**PF3D7_1451500 Pre-mRNA-splicing factor CWF18, putative, Plasmodium falciparum**

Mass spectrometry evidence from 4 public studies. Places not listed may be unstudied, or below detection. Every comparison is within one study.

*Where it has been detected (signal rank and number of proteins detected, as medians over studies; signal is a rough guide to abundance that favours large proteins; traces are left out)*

- gametocytes [no. 890 of 4300 (1 study)]
- asexual blood stage (Plasmodium falciparum with Homo sapiens) [no. 1600 of 5900 (1 study)]
- cultured cells (Plasmodium falciparum with Homo sapiens) [no. 1100 of 2500 (1 study)]
- cultured cells [no. 1900 of 3800 (2 studies, 1600 to 2200)]